== FTN_0976 (ThiF family protein), Francisella tularensis ==

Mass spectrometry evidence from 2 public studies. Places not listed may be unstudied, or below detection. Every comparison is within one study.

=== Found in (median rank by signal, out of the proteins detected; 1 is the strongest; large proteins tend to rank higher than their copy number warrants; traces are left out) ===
  cultured cells — no. 820 of 1300 (1 study)

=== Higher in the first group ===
  membrane-enriched fraction of Francisella tularensis subsp. novicida U112 cultures | lpxD1 null mutant vs wild type, both at 18 °C | 1.7-fold (n=3)
  membrane-enriched fraction of Francisella tularensis subsp. novicida U112 cultures | lpxD1 null mutant vs wild type, both at 25 °C | 2.3-fold (n=3)

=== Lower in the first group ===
  Francisella novicida U112 (CIP56.12) bacterial cultures grown in MMH medium to late logarithmic phase | ldcF deletion vs wild type | 1.9-fold (n=5)